# PE 16:1_16:1

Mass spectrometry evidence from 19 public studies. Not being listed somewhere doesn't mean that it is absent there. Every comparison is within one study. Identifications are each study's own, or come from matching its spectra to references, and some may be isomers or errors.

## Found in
MIA PaCa-2 cells (Homo sapiens)  2 studies
ear skin (Mus musculus)  2 studies
liver (Mus musculus)  2 studies
Abram cells (Canis lupus familiaris)  1 study
Angus cells (Canis lupus familiaris)  1 study
Bliley cells (Canis lupus familiaris)  1 study
C2 cells (Canis lupus familiaris)  1 study
CML10C2 cells (Canis lupus familiaris)  1 study
CMT12 cells (Canis lupus familiaris)  1 study
CMT27 cells (Canis lupus familiaris)  1 study
CTAC cells (Canis lupus familiaris)  1 study
Cindy-HSA cells (Canis lupus familiaris)  1 study
D17 cells (Canis lupus familiaris)  1 study
DH82 cells (Canis lupus familiaris)  1 study
Gracie cells (Canis lupus familiaris)  1 study
HMPOS cells (Canis lupus familiaris)  1 study
Jones cells (Canis lupus familiaris)  1 study
Kinsey cells (Canis lupus familiaris)  1 study
Nike cells (Canis lupus familiaris)  1 study
OS24 cells (Canis lupus familiaris)  1 study
OSA8 cells (Canis lupus familiaris)  1 study
PARKS cells (Canis lupus familiaris)  1 study
SB cells (Canis lupus familiaris)  1 study
STSA-1 cells (Canis lupus familiaris)  1 study
Tyler1 cells (Canis lupus familiaris)  1 study
Tyler2 cells (Canis lupus familiaris)  1 study
HEK293 cells (Homo sapiens)  1 study
subcutaneous adipose tissue (Homo sapiens)  1 study
visceral adipose tissue (Homo sapiens)  1 study
bone (Homo sapiens)  1 study
A549 cells (Homo sapiens)  1 study
A549 cells (Homo sapiens with Rickettsia parkeri)  1 study
feces (Homo sapiens)  1 study
HCT116 spheroids (Homo sapiens)  1 study
HT-29 spheroids (Homo sapiens)  1 study
PANC-1 cells (Homo sapiens)  1 study
Hep3B cells (Homo sapiens)  1 study
RCC4 cells (Homo sapiens)  1 study
adipocyte spheroids (Homo sapiens)  1 study
adrenal gland (Mus musculus)  1 study
brown adipose tissue (Mus musculus)  1 study
adipose tissue (Mus musculus)  1 study
feces (Mus musculus)  1 study
optic tectum (Xenopus laevis)  1 study

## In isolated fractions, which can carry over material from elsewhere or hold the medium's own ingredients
SK-MEL-28 cells, extracellular vesicles (Homo sapiens)  1 study

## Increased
Fads2 knockout vs wild type, in brown adipose tissue of 8-10 week old male C57BL/6J mice: 2.6x (n=3)
Fads2 knockout vs wild type, in ear skin of 8-10 week old male C57BL/6J mice: 1.5x (n=3)
high-cellulose purified diet with 8% inulin vs low-fiber purified diet, both with anti-PD-1, in feces of female C57BL/6J mice bearing subcutaneous tumors: 8.1x (n=6)
gemcitabine-resistant vs control, in human Panc1 pancreatic ductal adenocarcinoma cells: 2.7x (n=3)

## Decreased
Spade vs wild type at 10 weeks, in ear skin of mice at 10 weeks of age: 4.6x (n=3)
oleic acid (24 h) vs basal medium, in wild-type PNPLA3 cells, in human Hep3B cells expressing wild-type PNPLA3: 3.6x (n=12)
gemcitabine-resistant vs control, in human MiaPaCa2 pancreatic cancer cells: 2.7x (n=3)